== Metabolites identified in Pseudomonas aeruginosa PA14 cultures grown in mucin-containing artificial sputum medium ==

The laboratory strain PA14 of Pseudomonas aeruginosa was grown for 48 hours in SCFM2, a synthetic cystic fibrosis sputum medium, here made with dialyzed bovine submaxillary mucin. The culture was analysed by reversed-phase LC-MS/MS in positive mode, and compounds were named by matching fragment spectra to reference libraries. Pseudomonas aeruginosa makes redox-active phenazine pigments and alkyl-quinolone quorum-sensing signals.

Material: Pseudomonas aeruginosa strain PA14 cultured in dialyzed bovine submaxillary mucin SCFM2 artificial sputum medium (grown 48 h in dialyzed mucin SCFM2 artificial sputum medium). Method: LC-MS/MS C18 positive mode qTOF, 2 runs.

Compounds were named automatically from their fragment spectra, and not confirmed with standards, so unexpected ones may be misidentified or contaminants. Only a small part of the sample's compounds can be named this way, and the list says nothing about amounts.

name,runs_seen_in
HHQ,2/2
Pyocyanin,2/2

Both identifications are hallmark P. aeruginosa secondary metabolites. Pyocyanin is the blue-green phenazine toxin, and HHQ (2-heptyl-4-quinolone) is a quorum-sensing signal and the direct precursor of PQS. Library matching yields only a handful of confident names, so most metabolites of the culture are not represented.